# Proteome of a pcoR deletion mutant versus wild-type Pseudomonas fluorescens 2P24

PcoR is the LuxR-type transcriptional regulator of the PcoR/PcoI quorum-sensing system in Pseudomonas fluorescens 2P24. It binds N-acylhomoserine lactone signals and controls target genes, such as those for the polyketide antibiotic mupirocin. The deletion mutant and wild type were grown in King's B broth to early stationary phase and compared by label-free proteomics.

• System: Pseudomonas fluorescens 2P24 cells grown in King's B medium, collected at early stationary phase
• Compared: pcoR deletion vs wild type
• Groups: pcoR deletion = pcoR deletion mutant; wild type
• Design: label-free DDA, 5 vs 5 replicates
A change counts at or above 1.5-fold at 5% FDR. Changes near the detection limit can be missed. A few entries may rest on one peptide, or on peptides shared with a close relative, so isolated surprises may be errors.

Of 2148 proteins compared, 6 were higher and 14 lower in “pcoR deletion” than in “wild type”.

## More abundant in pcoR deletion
• 2735115368 Genome1_01621 flagellar protein FliS: 21×, 5/5 agree
• 2735115555 Genome1_01808 CheW protein: 6.7×, 5/5 agree
• 2735116129 Genome1_02382 methyl-accepting chemotaxis protein: 3.9×, 5/5 agree
• 2735118754 Genome1_05007 hypothetical protein: 3.1×, 5/5 agree
• 2735115365 Genome1_01618 flagellin: 3×, 5/5 agree
• 2735116130 Genome1_02383 two-component system chemotaxis family sensor kinase CheA: 2.7×, 5/5 agree

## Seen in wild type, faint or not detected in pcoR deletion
• 2735117379 Genome1_03632 FAD binding domain-containing protein: 4/5 replicates
• 2735117364 Genome1_03617 Nucleoside-diphosphate-sugar epimerase: 5/5 replicates
• 2735117395 Genome1_03648 trans-AT polyketide synthase acyltransferase and oxidoreductase domain-containing protein: 5/5 replicates
• 2735115444 Genome1_01697 diguanylate cyclase (GGDEF) domain-containing protein: 5/5 replicates
• 2735117398 Genome1_03651 polyketide synthase PksL: 4/5 replicates
• 2735117365 Genome1_03618 crotonobetaine/carnitine-CoA ligase: 5/5 replicates
• 2735117383 Genome1_03636 hydroxymethylglutaryl-CoA synthase: 5/5 replicates
• 2735117380 Genome1_03633 polyketide biosynthesis enoyl-CoA hydratase PksI: 5/5 replicates
• 2735115635 Genome1_01888 xdhB xanthine dehydrogenase molybdenum binding subunit apoprotein: 4/5 replicates
• 2735114396 Genome1_00648 hypothetical protein: 5/5 replicates
• 2735114650 Genome1_00903 Protein of unknown function (DUF1631): 5/5 replicates
• 2735117385 Genome1_03638 polyketide biosynthesis acyl carrier protein: 5/5 replicates
• 2735117374 Genome1_03627 Cytochrome P450: 5/5 replicates
• 2735117394 Genome1_03647 Acyl transferase domain-containing protein: 5/5 replicates

The proteins that rise are mainly flagellar and chemotaxis components: FliS, flagellin, CheW, a methyl-accepting chemotaxis protein and a chemotaxis sensor kinase. Several mupirocin cluster enzymes were not detected in the mutant, including a trans-AT polyketide synthase acyltransferase, PksL, an HMG-CoA synthase, an acyl carrier protein and a cytochrome P450. A GGDEF-domain diguanylate cyclase was also not detected in the mutant.